**Proteome of the patient-derived human DIPG cell culture SU-DIPG43 (1 to 247 of 1237)**

This culture, SU-DIPG43, was derived from a diffuse intrinsic pontine glioma, a childhood brainstem cancer that has no cure. The cells are maintained as stem-like cultures in serum-free tumour stem medium containing growth factors. Their lysate was depleted of peptide–HLA complexes and then profiled by label-free mass spectrometry.

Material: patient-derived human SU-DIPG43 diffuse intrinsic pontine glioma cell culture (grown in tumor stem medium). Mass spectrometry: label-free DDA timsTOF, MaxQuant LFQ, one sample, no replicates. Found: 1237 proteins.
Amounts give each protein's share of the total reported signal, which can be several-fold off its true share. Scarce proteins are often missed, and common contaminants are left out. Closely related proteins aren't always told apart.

Histone H2A type 1-J (H2AC14/H2AC12/H2AC11/…) [Q99878] | 13%
Histone H2B type 1-H (H2BC9/H2BC18/H2BC14/…) [Q93079] | 5.3%
Histone H4 (H4C1) [P62805] | 4.9%
Histone H3.3 (H3-3A) [P84243] | 3.1%
Tubulin beta-2B chain (TUBB2B) [Q9BVA1] | 3.1%
Histone H2A type 1-C (H2AC6) [Q93077] | 2.3%
Histone H1.4 (H1-4) [P10412] | 1.7%
Actin, cytoplasmic 2 (ACTG1) [P63261] | 1.7%
Vimentin (VIM) [P08670] | 1.6%
Macrophage migration inhibitory factor (MIF) [P14174] | 1.3%
Glyceraldehyde-3-phosphate dehydrogenase (GAPDH) [P04406] | 1.1%
Heterogeneous nuclear ribonucleoprotein U (HNRNPU) [Q00839] | 1.1%
Calnexin (CANX) [P27824] | 1.1%
Tubulin alpha-1A chain (TUBA1A) [Q71U36] | 0.99%
Histone H2B type 1-O (H2BC17/H2BC21/H2BC3) [P23527] | 0.92%
Ubiquitin-ribosomal protein eS31 fusion protein (RPS27A) [P62979] | 0.81%
Histone H2A type 2-A (H2AC18) [Q6FI13] | 0.79%
Tubulin beta-4B chain (TUBB4B) [P68371] | 0.78%
Tubulin beta chain (TUBB) [P07437] | 0.69%
Malate dehydrogenase, mitochondrial (MDH2) [P40926] | 0.64%
Heat shock protein beta-1 (HSPB1) [P04792] | 0.57%
Ubiquitin-like FUBI-ribosomal protein eS30 fusion protein (FAU) [P62861] | 0.53%
Peptidyl-prolyl cis-trans isomerase A (PPIA) [P62937] | 0.52%
ATP synthase F(1) complex subunit beta, mitochondrial (ATP5F1B) [P06576] | 0.51%
Elongation factor 1-alpha 1 (EEF1A1/EEF1A1P5) [P68104] | 0.47%
Heat shock cognate 71 kDa protein (HSPA8) [P11142] | 0.44%
Histone H2A.V (H2AZ2/H2AZ1) [Q71UI9] | 0.42%
Heterogeneous nuclear ribonucleoproteins A2/B1 (HNRNPA2B1) [P22626] | 0.42%
Nucleophosmin (NPM1) [P06748] | 0.4%
Small nuclear ribonucleoprotein E (SNRPE) [P62304] | 0.4%
ADP/ATP translocase 3 (SLC25A6) [P12236] | 0.39%
10 kDa heat shock protein, mitochondrial (HSPE1) [P61604] | 0.38%
Nestin (NES) [P48681] | 0.37%
60 kDa heat shock protein, mitochondrial (HSPD1) [P10809] | 0.37%
Large ribosomal subunit protein eL6 (RPL6) [Q02878] | 0.35%
Heterogeneous nuclear ribonucleoprotein M (HNRNPM) [P52272] | 0.33%
Heterogeneous nuclear ribonucleoprotein A1 (HNRNPA1/HNRNPA1L2) [P09651] | 0.33%
Protein disulfide-isomerase A6 (PDIA6) [Q15084] | 0.33%
Endoplasmic reticulum chaperone BiP (HSPA5) [P11021] | 0.32%
Tubulin beta-3 chain (TUBB3) [Q13509] | 0.31%
ADP/ATP translocase 2 (SLC25A5) [P05141] | 0.3%
Serine/arginine-rich splicing factor 3 (SRSF3) [P84103] | 0.3%
GTP-binding nuclear protein Ran (RAN) [P62826] | 0.29%
Creatine kinase B-type (CKB) [P12277] | 0.29%
Profilin-1 (PFN1) [P07737] | 0.28%
Enhancer of rudimentary homolog (ERH) [P84090] | 0.28%
Large ribosomal subunit protein eL13 (RPL13) [P26373] | 0.28%
Spliceosome RNA helicase DDX39B (DDX39B) [Q13838] | 0.28%
Hemoglobin subunit beta (HBB) [P68871] | 0.27%
Large ribosomal subunit protein eL24 (RPL24) [P83731] | 0.27%
Peroxiredoxin-1 (PRDX1) [Q06830] | 0.26%
Stress-70 protein, mitochondrial (HSPA9) [P38646] | 0.26%
Non-selective voltage-gated ion channel VDAC1 (VDAC1) [P21796] | 0.26%
ATP synthase F(1) complex subunit alpha, mitochondrial (ATP5F1A) [P25705] | 0.25%
Serine/arginine-rich splicing factor 7 (SRSF7) [Q16629] | 0.24%
Galectin-1 (LGALS1) [P09382] | 0.24%
Histone H1.3 (H1-3) [P16402] | 0.23%
Tubulin beta-2A chain (TUBB2A) [Q13885] | 0.23%
Histone H1.5 (H1-5) [P16401] | 0.23%
Serine/arginine-rich splicing factor 10 (SRSF10) [O75494] | 0.23%
High mobility group protein B1 (HMGB1) [P09429] | 0.23%
Large ribosomal subunit protein eL36 (RPL36) [Q9Y3U8] | 0.23%
Small ribosomal subunit protein uS2 (RPSA) [P08865] | 0.22%
Histone H2A type 2-B (H2AC21) [Q8IUE6] | 0.22%
Copine-1 (CPNE1) [Q99829] | 0.21%
PC4 and SFRS1-interacting protein (PSIP1) [O75475] | 0.21%
Peroxiredoxin-2 (PRDX2) [P32119] | 0.21%
Actin, cytoplasmic 1 (ACTB) [P60709] | 0.21%
Large ribosomal subunit protein uL3 (RPL3) [P39023] | 0.2%
Large ribosomal subunit protein uL4 (RPL4) [P36578] | 0.2%
Large ribosomal subunit protein eL21 (RPL21) [P46778] | 0.2%
Large ribosomal subunit protein uL5 (RPL11) [P62913] | 0.19%
Exportin-2 (CSE1L) [P55060] | 0.19%
Protein disulfide-isomerase A3 (PDIA3) [P30101] | 0.19%
Heterogeneous nuclear ribonucleoprotein K (HNRNPK) [P61978] | 0.19%
Histone H1.2 (H1-2) [P16403] | 0.19%
Prohibitin 1 (PHB1) [P35232] | 0.19%
Alpha-enolase (ENO1) [P06733] | 0.18%
Serine/arginine-rich splicing factor 1 (SRSF1) [Q07955] | 0.18%
Cofilin-1 (CFL1) [P23528] | 0.18%
Neutral alpha-glucosidase AB (GANAB) [Q14697] | 0.18%
Pyruvate kinase PKM (PKM) [P14618] | 0.18%
Small ribosomal subunit protein uS9 (RPS16) [P62249] | 0.18%
Triosephosphate isomerase (TPI1) [P60174] | 0.17%
Heterochromatin protein 1-binding protein 3 (HP1BP3) [Q5SSJ5] | 0.17%
Large ribosomal subunit protein P1 (RPLP1) [P05386] | 0.17%
Large ribosomal subunit protein eL32 (RPL32) [P62910] | 0.17%
Heterogeneous nuclear ribonucleoprotein D0 (HNRNPD) [Q14103] | 0.17%
Stathmin (STMN1) [P16949] | 0.17%
Clusterin (CLU) [P10909] | 0.17%
Small ribosomal subunit protein eS19 (RPS19) [P39019] | 0.16%
Large ribosomal subunit protein uL22 (RPL17) [P18621] | 0.16%
Small ribosomal subunit protein uS14 (RPS29) [P62273] | 0.16%
Heterogeneous nuclear ribonucleoproteins C1/C2 (HNRNPC) [P07910] | 0.15%
Isocitrate dehydrogenase [NADP], mitochondrial (IDH2) [P48735] | 0.15%
Albumin (ALB) [P02768] | 0.15%
Non-selective voltage-gated ion channel VDAC2 (VDAC2) [P45880] | 0.15%
Small ribosomal subunit protein eS17 (RPS17) [P08708] | 0.15%
Small ribosomal subunit protein uS13 (RPS18) [P62269] | 0.15%
Serine protease HTRA1 (HTRA1) [Q92743] | 0.15%
Hepatoma-derived growth factor (HDGF) [P51858] | 0.14%
Histone H3.2 (H3C15) [Q71DI3] | 0.14%
Large ribosomal subunit protein uL15 (RPL27A) [P46776] | 0.14%
Tubulin alpha-1B chain (TUBA1B) [P68363] | 0.14%
Core histone macro-H2A.1 (MACROH2A1) [O75367] | 0.13%
Matrin-3 (MATR3) [P43243] | 0.13%
Glutathione S-transferase P (GSTP1) [P09211] | 0.13%
Large ribosomal subunit protein eL8 (RPL7A) [P62424] | 0.13%
Phosphoglycerate mutase 1 (PGAM1) [P18669] | 0.13%
Cytochrome c (CYCS) [P99999] | 0.13%
Citrate synthase, mitochondrial (CS) [O75390] | 0.12%
Large ribosomal subunit protein uL18 (RPL5) [P46777] | 0.12%
Elongation factor 2 (EEF2) [P13639] | 0.12%
Serine/threonine-protein kinase PRP4 homolog (PRP4K) [Q13523] | 0.12%
Heterogeneous nuclear ribonucleoprotein H3 (HNRNPH3) [P31942] | 0.12%
RNA-binding protein Raly (RALY) [Q9UKM9] | 0.12%
Protein phosphatase 1G (PPM1G) [O15355] | 0.12%
RNA-binding protein FUS (FUS) [P35637] | 0.12%
Transformer-2 protein homolog beta (TRA2B) [P62995] | 0.12%
Elongation factor 1-gamma (EEF1G) [P26641] | 0.12%
Far upstream element-binding protein 2 (KHSRP) [Q92945] | 0.12%
Small ribosomal subunit protein eS6 (RPS6) [P62753] | 0.12%
Dolichyl-diphosphooligosaccharide--protein glycosyltransferase subunit 1 (RPN1) [P04843] | 0.12%
Non-POU domain-containing octamer-binding protein (NONO) [Q15233] | 0.12%
Nuclear receptor corepressor 1 (NCOR1) [O75376] | 0.12%
Heat shock protein HSP 90-beta (HSP90AB1) [P08238] | 0.12%
Small ribosomal subunit protein eS7 (RPS7) [P62081] | 0.12%
Small ribosomal subunit protein eS4, X isoform (RPS4X) [P62701] | 0.12%
Large ribosomal subunit protein uL11 (RPL12) [P30050] | 0.11%
Splicing factor, proline- and glutamine-rich (SFPQ) [P23246] | 0.11%
Trifunctional enzyme subunit beta, mitochondrial (HADHB) [P55084] | 0.11%
Histone H1.0 (H1-0) [P07305] | 0.11%
KH domain-containing RNA-binding protein QKI (QKI) [Q96PU8] | 0.11%
Heterogeneous nuclear ribonucleoprotein L (HNRNPL) [P14866] | 0.11%
RNA-binding motif protein, X chromosome (RBMX) [P38159] | 0.11%
ATP synthase peripheral stalk subunit d, mitochondrial (ATP5PD) [O75947] | 0.11%
Myosin light polypeptide 6 (MYL6) [P60660] | 0.11%
Large ribosomal subunit protein uL24 (RPL26) [P61254] | 0.11%
Protein NipSnap homolog 1 (NIPSNAP1) [Q9BPW8] | 0.11%
Serine/arginine-rich splicing factor 2 (SRSF2) [Q01130] | 0.11%
Small ribosomal subunit protein eS26 (RPS26/RPS26P11) [P62854] | 0.11%
Heterogeneous nuclear ribonucleoprotein R (HNRNPR) [O43390] | 0.11%
Poly [ADP-ribose] polymerase 1 (PARP1) [P09874] | 0.11%
Poly(rC)-binding protein 2 (PCBP2) [Q15366] | 0.11%
Large ribosomal subunit protein eL29 (RPL29) [P47914] | 0.11%
Lamina-associated polypeptide 2, isoforms beta/gamma (TMPO) [P42167] | 0.1%
Large ribosomal subunit protein P2 (RPLP2) [P05387] | 0.1%
Phosphoglycerate kinase 1 (PGK1) [P00558] | 0.1%
Peroxiredoxin-5, mitochondrial (PRDX5) [P30044] | 0.1%
Splicing factor U2AF 35 kDa subunit (U2AF1/U2AF1L4) [Q01081] | 0.1%
Protein NipSnap homolog 2 (NIPSNAP2) [O75323] | 0.1%
X-ray repair cross-complementing protein 6 (XRCC6) [P12956] | 0.1%
Endoplasmin (HSP90B1) [P14625] | 0.1%
Actin-related protein 2/3 complex subunit 3 (ARPC3) [O15145] | 0.098%
Dolichyl-diphosphooligosaccharide--protein glycosyltransferase 48 kDa subunit (DDOST) [P39656] | 0.097%
Protein disulfide-isomerase A4 (PDIA4) [P13667] | 0.097%
Large ribosomal subunit protein eL28 (RPL28) [P46779] | 0.097%
Filamin-A (FLNA) [P21333] | 0.095%
Heat shock protein HSP 90-alpha (HSP90AA1) [P07900] | 0.095%
NADH-cytochrome b5 reductase 3 (CYB5R3) [P00387] | 0.094%
Protein tweety homolog 1 (TTYH1) [Q9H313] | 0.093%
Trifunctional enzyme subunit alpha, mitochondrial (HADHA) [P40939] | 0.093%
RNA-binding protein 3 (RBM3) [P98179] | 0.092%
Peptidyl-prolyl cis-trans isomerase B (PPIB) [P23284] | 0.092%
U6 snRNA-associated Sm-like protein LSm4 (LSM4) [Q9Y4Z0] | 0.091%
DNA topoisomerase 1 (TOP1) [P11387] | 0.089%
Fructose-bisphosphate aldolase A (ALDOA) [P04075] | 0.089%
Large ribosomal subunit protein uL29 (RPL35) [P42766] | 0.089%
Inorganic pyrophosphatase (PPA1) [Q15181] | 0.089%
Transforming protein RhoA (RHOA) [P61586] | 0.089%
Large ribosomal subunit protein eL38 (RPL38) [P63173] | 0.089%
Large ribosomal subunit protein uL23 (RPL23A) [P62750] | 0.088%
Ubiquitin carboxyl-terminal hydrolase isozyme L1 (UCHL1) [P09936] | 0.087%
KH domain-containing, RNA-binding, signal transduction-associated protein 1 (KHDRBS1) [Q07666] | 0.087%
Double-stranded RNA-specific adenosine deaminase (ADAR) [P55265] | 0.086%
High mobility group protein HMG-I/HMG-Y (HMGA1) [P17096] | 0.086%
Small ribosomal subunit protein uS5 (RPS2) [P15880] | 0.085%
Histone-binding protein RBBP4 (RBBP4) [Q09028] | 0.085%
Large ribosomal subunit protein eL18 (RPL18) [Q07020] | 0.085%
Transcription factor SOX-2 (SOX2) [P48431] | 0.083%
Protein disulfide-isomerase (P4HB) [P07237] | 0.083%
High mobility group protein B2 (HMGB2) [P26583] | 0.081%
THO complex subunit 4 (ALYREF) [Q86V81] | 0.081%
Histone H1.10 (H1-10) [Q92522] | 0.081%
Transgelin-2 (TAGLN2) [P37802] | 0.08%
Serine hydroxymethyltransferase, mitochondrial (SHMT2) [P34897] | 0.079%
ATP synthase F(0) complex subunit g, mitochondrial (ATP5MG) [O75964] | 0.079%
Transketolase (TKT) [P29401] | 0.079%
Small ribosomal subunit protein uS17 (RPS11) [P62280] | 0.078%
Poly(rC)-binding protein 1 (PCBP1) [Q15365] | 0.078%
Nucleolin (NCL) [P19338] | 0.077%
Large ribosomal subunit protein uL30 (RPL7) [P18124] | 0.077%
Splicing factor 3B subunit 2 (SF3B2) [Q13435] | 0.077%
ATP-dependent RNA helicase A (DHX9) [Q08211] | 0.076%
Small ribosomal subunit protein eS10 (RPS10) [P46783] | 0.076%
Putative ribosomal protein eL39-like 5 (RPL39P5/RPL39) [Q59GN2] | 0.076%
Myelin expression factor 2 (MYEF2) [Q9P2K5] | 0.076%
Serpin H1 (SERPINH1) [P50454] | 0.075%
Acetyl-CoA acetyltransferase, mitochondrial (ACAT1) [P24752] | 0.074%
Pyruvate dehydrogenase E1 component subunit beta, mitochondrial (PDHB) [P11177] | 0.074%
Solute carrier family 25 member 3 (SLC25A3) [Q00325] | 0.074%
Prohibitin-2 (PHB2) [Q99623] | 0.074%
Interleukin enhancer-binding factor 3 (ILF3) [Q12906] | 0.073%
Small ribosomal subunit protein uS7 (RPS5) [P46782] | 0.073%
Hypoxia up-regulated protein 1 (HYOU1) [Q9Y4L1] | 0.072%
Leucine-rich repeat-containing protein 59 (LRRC59) [Q96AG4] | 0.072%
Aspartate aminotransferase, mitochondrial (GOT2) [P00505] | 0.072%
Clathrin heavy chain 1 (CLTC) [Q00610] | 0.072%
Cytochrome c oxidase subunit 5B, mitochondrial (COX5B) [P10606] | 0.071%
Large ribosomal subunit protein uL1 (RPL10A) [P62906] | 0.07%
Cellular retinoic acid-binding protein 1 (CRABP1) [P29762] | 0.07%
ATP synthase F(0) complex subunit f, mitochondrial (ATP5MF) [P56134] | 0.07%
Serine/arginine-rich splicing factor 9 (SRSF9) [Q13242] | 0.07%
ATP synthase peripheral stalk subunit OSCP, mitochondrial (ATP5PO) [P48047] | 0.07%
Cytochrome b-c1 complex subunit 1, mitochondrial (UQCRC1) [P31930] | 0.069%
3-hydroxyacyl-CoA dehydrogenase type-2 (HSD17B10) [Q99714] | 0.069%
Tripeptidyl-peptidase 1 (TPP1) [O14773] | 0.069%
Transcription intermediary factor 1-beta (TRIM28) [Q13263] | 0.069%
L-lactate dehydrogenase B chain (LDHB) [P07195] | 0.069%
Glypican-1 (GPC1) [P35052] | 0.069%
High mobility group protein B3 (HMGB3) [O15347] | 0.068%
Probable ATP-dependent RNA helicase DDX17 (DDX17) [Q92841] | 0.068%
Actin-related protein 2/3 complex subunit 4 (ARPC4) [P59998] | 0.067%
Large ribosomal subunit protein eL27 (RPL27) [P61353] | 0.066%
Cytochrome c oxidase subunit 2 (MT-CO2) [P00403] | 0.065%
Heterogeneous nuclear ribonucleoprotein U-like protein 2 (HNRNPUL2) [Q1KMD3] | 0.065%
Heterogeneous nuclear ribonucleoprotein A/B (HNRNPAB) [Q99729] | 0.065%
Membrane-associated progesterone receptor component 1 (PGRMC1) [O00264] | 0.065%
T-complex protein 1 subunit gamma (CCT3) [P49368] | 0.065%
Ras-related protein Rap-1b (RAP1B/RAP1BL) [P61224] | 0.064%
Flap endonuclease 1 (FEN1) [P39748] | 0.063%
Retinol-binding protein 4 (RBP4) [P02753] | 0.063%
ADP/ATP translocase 1 (SLC25A4) [P12235] | 0.063%
Single-stranded DNA-binding protein, mitochondrial (SSBP1) [Q04837] | 0.063%
Signal recognition particle 14 kDa protein (SRP14) [P37108] | 0.062%
Large ribosomal subunit protein uL14 (RPL23) [P62829] | 0.062%
Large ribosomal subunit protein eL34 (RPL34) [P49207] | 0.062%
RNA-binding protein EWS (EWSR1) [Q01844] | 0.062%
L-lactate dehydrogenase A chain (LDHA) [P00338] | 0.062%
RNA-splicing ligase RtcB homolog (RTCB) [Q9Y3I0] | 0.061%
Large ribosomal subunit protein eL15 (RPL15) [P61313] | 0.061%
Glucosidase 2 subunit beta (PRKCSH) [P14314] | 0.061%
2,4-dienoyl-CoA reductase [(3E)-enoyl-CoA-producing], mitochondrial (DECR1) [Q16698] | 0.061%
Nascent polypeptide-associated complex subunit alpha, muscle-specific form (NACA) [E9PAV3] | 0.06%
Peroxiredoxin-6 (PRDX6) [P30041] | 0.06%
Prelamin-A/C (LMNA) [P02545] | 0.06%
Neurosecretory protein VGF (VGF) [O15240] | 0.059%

Histones make up an unusually large part of the top of this list, which also contains fewer identified proteins than the other cultures, so the less abundant proteins are less well covered. Nestin, vimentin and beta-III tubulin (TUBB3) point to a neural progenitor-like character.